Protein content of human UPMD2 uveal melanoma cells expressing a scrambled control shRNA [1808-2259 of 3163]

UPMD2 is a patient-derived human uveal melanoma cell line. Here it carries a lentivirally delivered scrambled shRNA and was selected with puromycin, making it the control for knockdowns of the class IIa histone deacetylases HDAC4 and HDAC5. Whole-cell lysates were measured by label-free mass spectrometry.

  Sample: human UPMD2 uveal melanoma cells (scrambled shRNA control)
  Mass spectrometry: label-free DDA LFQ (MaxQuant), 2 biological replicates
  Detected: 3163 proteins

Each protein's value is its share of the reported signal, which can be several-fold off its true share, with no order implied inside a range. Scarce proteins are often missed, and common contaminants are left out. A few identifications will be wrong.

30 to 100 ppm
  ABCF3 – ATP-binding cassette sub-family F member 3
  ACADS – Short-chain specific acyl-CoA dehydrogenase, mitochondrial
  ACAP2 – Arf-GAP with coiled-coil, ANK repeat and PH domain-containing protein 2
  ACAT2 – Acetyl-CoA acetyltransferase, cytosolic
  ACSL4 – Long-chain-fatty-acid--CoA ligase 4
  ARFGEF2 – Brefeldin A-inhibited guanine nucleotide-exchange protein 2
  ARHGEF7 – Rho guanine nucleotide exchange factor 7
  ARMC1 – Armadillo repeat-containing protein 1
  ARSA – Arylsulfatase A
  ATP7A – Copper-transporting ATPase 1
  BOLA2 – BolA-like protein 2
  BPHL – Serine hydrolase BPHL
  CCDC51 – Mitochondrial potassium channel
  CLN6 – Ceroid-lipofuscinosis neuronal protein 6
  CLPTM1 – Putative lipid scramblase CLPTM1
  CMTR1 – Cap-specific mRNA (nucleoside-2'-O-)-methyltransferase 1
  CNN3 – Calponin-3
  CRK – Adapter molecule crk
  CRTAP – Cartilage-associated protein
  CSTF3 – Cleavage stimulation factor subunit 3
  CTNNBL1 – Beta-catenin-like protein 1
  CTPS2 – CTP synthase 2
  DDX20 – Probable ATP-dependent RNA helicase DDX20
  DDX41 – Probable ATP-dependent RNA helicase DDX41
  DFFA – DNA fragmentation factor subunit alpha
  EIF4H – Eukaryotic translation initiation factor 4H
  ELP2 – Elongator complex protein 2
  EXOC7 – Exocyst complex component 7
  EXOC8 – Exocyst complex component 8
  EXOSC10 – Exosome complex component 10
  FAM91A1 – Protein FAM91A1
  FKBP9 – Peptidyl-prolyl cis-trans isomerase FKBP9
  GAA – Lysosomal alpha-glucosidase
  GALNT2 – Polypeptide N-acetylgalactosaminyltransferase 2
  GIPC1 – PDZ domain-containing protein GIPC1
  GMPPB – Mannose-1-phosphate guanylyltransferase catalytic subunit beta
  GNAI2 – Guanine nucleotide-binding protein G(i) subunit alpha-2
  GRN – Progranulin
  GTF3C2 – General transcription factor 3C polypeptide 2
  HECTD3 – E3 ubiquitin-protein ligase HECTD3
  HMGB3 – High mobility group protein B3
  HSPBP1 – Hsp70-binding protein 1
  HTRA2 – Serine protease HTRA2, mitochondrial
  IWS1 – Protein IWS1 homolog
  KPNA3 – Importin subunit alpha-4
  LPCAT1 – Lysophosphatidylcholine acyltransferase 1
  LPP – Lipoma-preferred partner
  LSS – Lanosterol synthase
  MCTS1/MCTS2 – Malignant T-cell-amplified sequence 1
  METTL9 – Protein-L-histidine N-pros-methyltransferase
  MOGS – Mannosyl-oligosaccharide glucosidase
  MON2 – Protein MON2 homolog
  MRPL1 – Large ribosomal subunit protein uL1m
  MRPL39 – Large ribosomal subunit protein mL39
  NCAPD2 – Condensin complex subunit 1
  NDUFB4 – NADH dehydrogenase [ubiquinone] 1 beta subcomplex subunit 4
  NIT1 – Deaminated glutathione amidase
  NT5DC1 – 5'-nucleotidase domain-containing protein 1
  NUCB2 – Nucleobindin-2
  NUP85 – Nuclear pore complex protein Nup85
  OAT – Ornithine aminotransferase, mitochondrial
  OGFR – Opioid growth factor receptor
  PALS2 – Protein PALS2
  PAPSS1 – Bifunctional 3'-phosphoadenosine 5'-phosphosulfate synthase 1
  PBRM1 – Protein polybromo-1
  PDXDC1 – Pyridoxal-dependent decarboxylase domain-containing protein 1
  PI4KB – Phosphatidylinositol 4-kinase beta
  PIGT – GPI-anchor transamidase component PIGT
  PIK3CB – Phosphatidylinositol 4,5-bisphosphate 3-kinase catalytic subunit beta isoform
  POLD1 – DNA polymerase delta catalytic subunit
  POLR3A – DNA-directed RNA polymerase III subunit RPC1
  POSTN – Periostin
  PPIL1 – Peptidyl-prolyl cis-trans isomerase-like 1
  PPP6R3 – Serine/threonine-protein phosphatase 6 regulatory subunit 3
  PRPSAP2 – Phosphoribosyl pyrophosphate synthase-associated protein 2
  PYCR2 – Pyrroline-5-carboxylate reductase 2
  RAB21 – Ras-related protein Rab-21
  RAB5B – Ras-related protein Rab-5B
  RALGAPB – Ral GTPase-activating protein subunit beta
  RCN2 – Reticulocalbin-2
  RFC3 – Replication factor C subunit 3
  RHOT1 – Mitochondrial Rho GTPase 1
  RPA2 – Replication protein A 32 kDa subunit
  RPS24 – Small ribosomal subunit protein eS24
  SEH1L – Nucleoporin SEH1
  SLC1A5 – Neutral amino acid transporter B(0)
  SLIRP – SRA stem-loop-interacting RNA-binding protein, mitochondrial
  SNRPG/SNRPGP15 – Small nuclear ribonucleoprotein G
  SNX8 – Sorting nexin-8
  SORBS1 – Sorbin and SH3 domain-containing protein 1
  STAT5A – Signal transducer and activator of transcription 5A
  TBK1 – Serine/threonine-protein kinase TBK1
  TM9SF4 – Transmembrane 9 superfamily member 4
  TMED2 – Transmembrane emp24 domain-containing protein 2
  TMEM14C – Transmembrane protein 14C
  TOM1 – Target of Myb1 membrane trafficking protein
  TTC1 – Tetratricopeptide repeat protein 1
  UQCRB – Cytochrome b-c1 complex subunit 7
  USP8 – Ubiquitin carboxyl-terminal hydrolase 8
  WASHC2A – WASH complex subunit 2A
  WDR43 – WD repeat-containing protein 43
  YME1L1 – ATP-dependent zinc metalloprotease YME1L1
  ZW10 – Centromere/kinetochore protein zw10 homolog

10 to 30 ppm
  AAAS – Aladin
  AAMP – Angio-associated migratory cell protein
  ABCD1 – ATP-binding cassette sub-family D member 1
  ABHD12 – Lysophosphatidylserine lipase ABHD12
  ABHD16A – Phosphatidylserine lipase ABHD16A
  ABR – Active breakpoint cluster region-related protein
  ACIN1 – Apoptotic chromatin condensation inducer in the nucleus
  ACP1 – Low molecular weight phosphotyrosine protein phosphatase
  ACP2 – Lysosomal acid phosphatase
  ACP5 – Tartrate-resistant acid phosphatase type 5
  ADD1 – Alpha-adducin
  ADK – Adenosine kinase
  AGTRAP – Type-1 angiotensin II receptor-associated protein
  AHCTF1 – Protein ELYS
  AKAP8 – A-kinase anchor protein 8
  ALDH3A2 – Aldehyde dehydrogenase family 3 member A2
  ALS2 – Alsin
  ALYREF – THO complex subunit 4
  ANKRD44 – Serine/threonine-protein phosphatase 6 regulatory ankyrin repeat subunit B
  ANO6 – Anoctamin-6
  APP – Amyloid-beta precursor protein
  ARHGAP5 – Rho GTPase-activating protein 5
  ARHGEF1 – Rho guanine nucleotide exchange factor 1
  ARL2 – ADP-ribosylation factor-like protein 2
  ASCC3 – Activating signal cointegrator 1 complex subunit 3
  ATE1 – Arginyl-tRNA--protein transferase 1
  ATOX1 – Copper transport protein ATOX1
  ATP1B1 – Sodium/potassium-transporting ATPase subunit beta-1
  ATP5F1D – ATP synthase F(1) complex subunit delta, mitochondrial
  ATP5F1E/ATP5F1EP2 – ATP synthase F(1) complex subunit epsilon, mitochondrial
  ATP5IF1 – ATPase inhibitor, mitochondrial
  ATP5PF – ATP synthase peripheral stalk subunit F6, mitochondrial
  ATP6V1D – V-type proton ATPase subunit D
  ATP8A1 – Phospholipid-transporting ATPase IA
  BAG3 – BAG family molecular chaperone regulator 3
  BCAN – Brevican core protein
  BCKDHB – 2-oxoisovalerate dehydrogenase subunit beta, mitochondrial
  BICD2 – Protein bicaudal D homolog 2
  BRCC3
  BRD4 – Bromodomain-containing protein 4
  BTN2A1 – Butyrophilin subfamily 2 member A1
  BYSL – Bystin
  CBX5 – Chromobox protein homolog 5
  CCDC6 – Coiled-coil domain-containing protein 6
  CD59 – CD59 glycoprotein
  CDH1 – Cadherin-1
  CDK11A/CDK11B – Cyclin-dependent kinase 11A
  CDV3 – Protein CDV3 homolog
  CEACAM1 – Cell adhesion molecule CEACAM1
  CEBPZ – CCAAT/enhancer-binding protein zeta
  CEPT1 – Choline/ethanolaminephosphotransferase 1
  CHD1L – Chromodomain-helicase-DNA-binding protein 1-like
  CHD3 – Chromodomain-helicase-DNA-binding protein 3
  CHID1 – Chitinase domain-containing protein 1
  CHMP4B – Charged multivesicular body protein 4b
  CISD2 – CDGSH iron-sulfur domain-containing protein 2
  CMAS – N-acylneuraminate cytidylyltransferase
  COG7 – Conserved oligomeric Golgi complex subunit 7
  COPS6 – COP9 signalosome complex subunit 6
  COQ9 – Ubiquinone biosynthesis protein COQ9, mitochondrial
  COX6B1 – Cytochrome c oxidase subunit 6B1
  CRNKL1 – Crooked neck-like protein 1
  CSK – Tyrosine-protein kinase CSK
  CTR9 – RNA polymerase-associated protein CTR9 homolog
  CUL5 – Cullin-5
  CUTA – Protein CutA
  DAD1 – Dolichyl-diphosphooligosaccharide--protein glycosyltransferase subunit DAD1
  DCAF8 – DDB1- and CUL4-associated factor 8
  DCXR – L-xylulose reductase
  DDAH2 – Putative hydrolase DDAH2
  DDX27 – Probable ATP-dependent RNA helicase DDX27
  DHTKD1 – 2-oxoadipate dehydrogenase complex component E1
  DHX36 – ATP-dependent DNA/RNA helicase DHX36
  DIDO1 – Death-inducer obliterator 1
  DNAJB11 – DnaJ homolog subfamily B member 11
  DNMT1 – DNA (cytosine-5)-methyltransferase 1
  DOCK1 – Dedicator of cytokinesis protein 1
  DPM1 – Dolichol-phosphate mannosyltransferase subunit 1
  DYNC1I1 – Cytoplasmic dynein 1 intermediate chain 1
  EBF2 – Transcription factor COE2
  EBNA1BP2 – Probable rRNA-processing protein EBP2
  EEFSEC – Selenocysteine-specific elongation factor
  EFHD2 – EF-hand domain-containing protein D2
  EFL1 – Elongation factor-like GTPase 1
  EIF1 – Eukaryotic translation initiation factor 1
  EIF2B2 – Translation initiation factor eIF2B subunit beta
  EIF2D – Eukaryotic translation initiation factor 2D
  EIF4G3 – Eukaryotic translation initiation factor 4 gamma 3
  ELMO2 – Engulfment and cell motility protein 2
  ELP3 – Elongator complex protein 3
  EMC2 – ER membrane protein complex subunit 2
  EMC7 – Endoplasmic reticulum membrane protein complex subunit 7
  ENDOD1 – Endonuclease domain-containing 1 protein
  ENG – Endoglin
  EPB41L2 – Band 4.1-like protein 2
  ERMP1 – Endoplasmic reticulum metallopeptidase 1
  ETFDH – Electron transfer flavoprotein-ubiquinone oxidoreductase, mitochondrial
  EWSR1 – RNA-binding protein EWS
  EXOC3 – Exocyst complex component 3
  EXOC6B – Exocyst complex component 6B
  FAF1 – FAS-associated factor 1
  FAM114A1 – Protein NOXP20
  FAM114A2 – Protein FAM114A2
  FGD4 – FYVE, RhoGEF and PH domain-containing protein 4
  FKBP1A – Peptidyl-prolyl cis-trans isomerase FKBP1A
  FKBP8 – Peptidyl-prolyl cis-trans isomerase FKBP8
  FN1 – Fibronectin
  FNDC3A – Fibronectin type-III domain-containing protein 3A
  FRYL – Protein furry homolog-like
  FXR2 – RNA-binding protein FXR2
  GALE – UDP-glucose 4-epimerase
  GALK2 – N-acetylgalactosamine kinase
  GATAD2A – Transcriptional repressor p66-alpha
  GCLM – Glutamate--cysteine ligase regulatory subunit
  GFM2 – Ribosome-releasing factor 2, mitochondrial
  GPAT4 – Glycerol-3-phosphate acyltransferase 4
  GPSM1 – G-protein-signaling modulator 1
  GTF2F1 – General transcription factor IIF subunit 1
  GTF3C3 – General transcription factor 3C polypeptide 3
  GTF3C4 – General transcription factor 3C polypeptide 4
  GTPBP4 – GTP-binding protein 4
  HARS2 – Histidine--tRNA ligase, mitochondrial
  HAT1 – Histone acetyltransferase type B catalytic subunit
  HDAC2 – Histone deacetylase 2
  HECTD1 – E3 ubiquitin-protein ligase HECTD1
  HECTD4 – Probable E3 ubiquitin-protein ligase HECTD4
  HK2 – Hexokinase-2
  HMBS – Porphobilinogen deaminase
  HMOX2 – Heme oxygenase 2
  HNRNPLL – Heterogeneous nuclear ribonucleoprotein L-like
  HSD17B12 – Very-long-chain 3-oxoacyl-CoA reductase
  IK – Protein Red
  IKBKB – Inhibitor of nuclear factor kappa-B kinase subunit beta
  ILK – Scaffold protein ILK
  INTS3 – Integrator complex subunit 3
  ISOC2 – Isochorismatase domain-containing protein 2
  ITGB5 – Integrin beta-5
  KLC4 – Kinesin light chain 4
  L2HGDH – L-2-hydroxyglutarate dehydrogenase, mitochondrial
  LAMTOR1 – Ragulator complex protein LAMTOR1
  LANCL2 – LanC-like protein 2
  LBR – Delta(14)-sterol reductase LBR
  LTN1 – E3 ubiquitin-protein ligase listerin
  LYPLA1 – Acyl-protein thioesterase 1
  MAN2C1 – Alpha-mannosidase 2C1
  MAP4K4 – non-specific serine/threonine protein kinase
  MBLAC2 – Acyl-coenzyme A thioesterase MBLAC2
  MBNL1 – Muscleblind-like protein 1
  MCCC1 – Methylcrotonoyl-CoA carboxylase subunit alpha, mitochondrial
  MEPCE – 7SK snRNA methylphosphate capping enzyme
  MET – Hepatocyte growth factor receptor
  METAP1 – Methionine aminopeptidase 1
  METTL16 – RNA N(6)-adenosine-methyltransferase METTL16
  MFF – Mitochondrial fission factor
  MFGE8 – Lactadherin
  MGME1 – Mitochondrial genome maintenance exonuclease 1
  MLPH – Melanophilin
  MOCS3 – Adenylyltransferase and sulfurtransferase MOCS3
  MPDU1 – Mannose-P-dolichol utilization defect 1 protein
  MRPL13 – Large ribosomal subunit protein uL13m
  MRPL19 – Large ribosomal subunit protein bL19m
  MRPL28 – Large ribosomal subunit protein bL28m
  MRPL44 – Large ribosomal subunit protein mL44
  MRPL46 – Large ribosomal subunit protein mL46
  MRPS35 – Small ribosomal subunit protein mS35
  MRPS5 – Small ribosomal subunit protein uS5m
  MRPS7 – Small ribosomal subunit protein uS7m
  MSH3 – DNA mismatch repair protein Msh3
  MSH6 – DNA mismatch repair protein Msh6
  MSI2 – RNA-binding protein Musashi homolog 2
  MTX1 – Metaxin-1
  MTX2 – Metaxin-2
  MYEF2 – Myelin expression factor 2
  NAA10 – N-alpha-acetyltransferase 10
  NAA50 – N-alpha-acetyltransferase 50
  NADK2 – NAD kinase 2, mitochondrial
  NAGA – Alpha-N-acetylgalactosaminidase
  NBAS – NBAS subunit of NRZ tethering complex
  NDRG1 – Protein NDRG1
  NDUFA12 – NADH dehydrogenase [ubiquinone] 1 alpha subcomplex subunit 12
  NDUFA13 – NADH dehydrogenase [ubiquinone] 1 alpha subcomplex subunit 13
  NECTIN2 – Nectin-2
  NF1 – Neurofibromin
  NMD3 – 60S ribosomal export protein NMD3
  NOC2L – Nucleolar complex protein 2 homolog
  NOC3L – Nucleolar complex protein 3 homolog
  NPEPL1 – Probable aminopeptidase NPEPL1
  NPM3 – Nucleoplasmin-3
  NRAS – GTPase NRas
  NUP43 – Nucleoporin Nup43
  OBSL1 – Obscurin-like protein 1
  OCIAD1 – OCIA domain-containing protein 1
  ODR4 – Protein odr-4 homolog
  OSBPL2 – Oxysterol-binding protein-related protein 2
  OSGEP – tRNA N6-adenosine threonylcarbamoyltransferase
  OSTC – Oligosaccharyltransferase complex subunit OSTC
  OXR1 – Oxidation resistance protein 1
  PACS2 – Phosphofurin acidic cluster sorting protein 2
  PACSIN3 – Protein kinase C and casein kinase substrate in neurons protein 3
  PAF1 – RNA polymerase II-associated factor 1 homolog
  PAPOLA – Poly(A) polymerase alpha
  PBDC1 – Protein PBDC1
  PCNA – Proliferating cell nuclear antigen
  PDAP1 – 28 kDa heat- and acid-stable phosphoprotein
  PDCD5 – Programmed cell death protein 5
  PFDN5 – Prefoldin subunit 5
  PFDN6 – Prefoldin subunit 6
  PHLDB1 – Pleckstrin homology-like domain family B member 1
  PICALM – Phosphatidylinositol-binding clathrin assembly protein
  PIK3C2A – Phosphatidylinositol 4-phosphate 3-kinase C2 domain-containing subunit alpha
  PIKFYVE – 1-phosphatidylinositol 3-phosphate 5-kinase
  PITPNA – Phosphatidylinositol transfer protein alpha isoform
  PKN2 – Serine/threonine-protein kinase N2
  PNKP – Bifunctional polynucleotide phosphatase/kinase
  PNPLA6 – Patatin-like phospholipase domain-containing protein 6
  POFUT1 – GDP-fucose protein O-fucosyltransferase 1
  PPFIBP2 – Liprin-beta-2
  PPIG – Peptidyl-prolyl cis-trans isomerase G
  PPME1 – Protein phosphatase methylesterase 1
  PPP4R1 – Serine/threonine-protein phosphatase 4 regulatory subunit 1
  PPP6C – Serine/threonine-protein phosphatase 6 catalytic subunit
  PPP6R1 – Serine/threonine-protein phosphatase 6 regulatory subunit 1
  PRKG1 – cGMP-dependent protein kinase 1
  PRKRA – Interferon-inducible double-stranded RNA-dependent protein kinase activator A
  PRPF3 – U4/U6 small nuclear ribonucleoprotein Prp3
  PRPF31 – U4/U6 small nuclear ribonucleoprotein Prp31
  PTPA – Serine/threonine-protein phosphatase 2A activator
  PTPRJ – Receptor-type tyrosine-protein phosphatase eta
  PURB – Transcriptional regulator protein Pur-beta
  PWP2 – Periodic tryptophan protein 2 homolog
  RAB8A – Ras-related protein Rab-8A
  RABGGTA – Geranylgeranyl transferase type-2 subunit alpha
  RAD21 – Double-strand-break repair protein rad21 homolog
  RANBP3 – Ran-binding protein 3
  RAP2B – Ras-related protein Rap-2b
  RAVER1 – Ribonucleoprotein PTB-binding 1
  RBM26 – RNA-binding protein 26
  RBM4/RBM4B – RNA-binding protein 4
  RDH13 – Retinol dehydrogenase 13
  RER1 – Protein RER1
  RICTOR – Rapamycin-insensitive companion of mTOR
  RING1 – E3 ubiquitin-protein ligase RING1
  RIPK1 – Receptor-interacting serine/threonine-protein kinase 1
  RMDN3 – Regulator of microtubule dynamics protein 3
  RNF40 – E3 ubiquitin-protein ligase BRE1B
  RNPS1 – RNA-binding protein with serine-rich domain 1
  RPL7L1 – Ribosomal protein uL30-like
  RPS27 – Small ribosomal subunit protein eS27
  RPTOR – Regulatory-associated protein of mTOR
  RRAGA – Ras-related GTP-binding protein A
  RRAGC/RRAGD – Ras-related GTP-binding protein C
  RSF1 – Remodeling and spacing factor 1
  RSU1 – Ras suppressor protein 1
  RTCA – RNA 3'-terminal phosphate cyclase
  RTTN – Rotatin
  RUSF1 – RUS family member 1
  SCO2 – Protein SCO2 homolog, mitochondrial
  SEC11A – Signal peptidase complex catalytic subunit SEC11A
  SEC11C – Signal peptidase complex catalytic subunit SEC11C
  SEC61B – Protein transport protein Sec61 subunit beta
  SERPINF1 – Pigment epithelium-derived factor
  SEZ6L2 – Seizure 6-like protein 2
  SH3BGRL3 – SH3 domain-binding glutamic acid-rich-like protein 3
  SHC1 – SHC-transforming protein 1
  SHOC2 – Leucine-rich repeat protein SHOC-2
  SIN3A – Paired amphipathic helix protein Sin3a
  SIPA1 – Signal-induced proliferation-associated protein 1
  SKIC8 – Superkiller complex protein 8
  SLC12A9 – Solute carrier family 12 member 9
  SLC1A4 – Neutral amino acid transporter A
  SLC27A4 – Long-chain fatty acid transport protein 4
  SLC30A5 – Proton-coupled zinc antiporter SLC30A5
  SLC45A2 – Membrane-associated transporter protein
  SMARCE1 – SWI/SNF-related matrix-associated actin-dependent regulator of chromatin subfamily E member 1
  SNAP23 – Synaptosomal-associated protein 23
  SNX3 – Sorting nexin-3
  SNX4 – Sorting nexin-4
  SOAT1 – Sterol O-acyltransferase 1
  SRP9 – Signal recognition particle 9 kDa protein
  SRPK1 – SRSF protein kinase 1
  SRSF10 – Serine/arginine-rich splicing factor 10
  SRSF11 – Serine/arginine-rich splicing factor 11
  SRSF9 – Serine/arginine-rich splicing factor 9
  STAM – Signal transducing adapter molecule 1
  STAT2 – Signal transducer and activator of transcription 2
  STIM1 – Stromal interaction molecule 1
  STK11IP – Serine/threonine-protein kinase 11-interacting protein
  STK3 – Serine/threonine-protein kinase 3
  STRN3 – Striatin-3
  STRN4 – Striatin-4
  SUMF2 – Inactive C-alpha-formylglycine-generating enzyme 2
  TACO1 – Translational activator of cytochrome c oxidase 1
  TAOK1 – Serine/threonine-protein kinase TAO1
  TDRD7 – Tudor domain-containing protein 7
  TEX264 – Testis-expressed protein 264
  THUMPD3 – tRNA (guanine(6)-N(2))-methyltransferase THUMP3
  TJP1 – Tight junction protein 1
  TLN2 – Talin-2
  TM9SF1 – Transmembrane 9 superfamily member 1
  TM9SF2 – Transmembrane 9 superfamily member 2
  TM9SF3 – Transmembrane 9 superfamily member 3
  TMCO1 – Calcium load-activated calcium channel
  TMEM245 – Transmembrane protein 245
  TMX1 – Thioredoxin-related transmembrane protein 1
  TOMM34 – Mitochondrial import receptor subunit TOM34
  TOP2A – DNA topoisomerase 2-alpha
  TP53RK – EKC/KEOPS complex subunit TP53RK
  TPMT – Thiopurine S-methyltransferase
  TPP2 – Tripeptidyl-peptidase 2
  TRIM2 – Tripartite motif-containing protein 2
  TRIM56 – E3 ubiquitin-protein ligase TRIM56
  TRMT1 – tRNA (guanine(26)-N(2))-dimethyltransferase
  TRMT6 – tRNA (adenine(58)-N(1))-methyltransferase non-catalytic subunit TRM6
  TSG101 – Tumor susceptibility gene 101 protein
  TSPAN10 – Tetraspanin-10
  TSR1 – Pre-rRNA-processing protein TSR1 homolog
  TST – Thiosulfate sulfurtransferase
  TTC7B – Tetratricopeptide repeat protein 7B
  TUBG1/TUBG2 – Tubulin gamma-1 chain
  UACA – Uveal autoantigen with coiled-coil domains and ankyrin repeats
  UBE2K – Ubiquitin-conjugating enzyme E2 K
  UBE2V2 – Ubiquitin-conjugating enzyme E2 variant 2
  UFC1 – Ubiquitin-fold modifier-conjugating enzyme 1
  USP15 – Ubiquitin carboxyl-terminal hydrolase 15
  USP39 – Ubiquitin carboxyl-terminal hydrolase 39
  UTP25 – U3 small nucleolar RNA-associated protein 25 homolog
  VAMP7 – Vesicle-associated membrane protein 7
  VNN1 – Pantetheinase
  VPS33A – Vacuolar protein sorting-associated protein 33A
  VPS36 – Vacuolar protein-sorting-associated protein 36
  VPS52 – Vacuolar protein sorting-associated protein 52 homolog
  VTA1 – Vacuolar protein sorting-associated protein VTA1 homolog
  VTI1B – Vesicle transport through interaction with t-SNAREs homolog 1B
  WASF2 – Actin-binding protein WASF2
  WASL – Actin nucleation-promoting factor WASL
  WDR12 – Ribosome biogenesis protein WDR12
  WDR26 – WD repeat-containing protein 26
  WDR3 – WD repeat-containing protein 3
  WDR7 – WD repeat-containing protein 7
  WNK1 – Serine/threonine-protein kinase WNK1
  YAP1 – Transcriptional coactivator YAP1
  YLPM1 – YLP motif-containing protein 1
  ZC3H18 – Zinc finger CCCH domain-containing protein 18
  ZFYVE16 – Zinc finger FYVE domain-containing protein 16
  ZMPSTE24 – CAAX prenyl protease 1 homolog
  ZNF207 – BUB3-interacting and GLEBS motif-containing protein ZNF207
  ZNF326 – DBIRD complex subunit ZNF326
  ZNF687 – Zinc finger protein 687
  ZZEF1 – Zinc finger ZZ-type and EF-hand domain-containing protein 1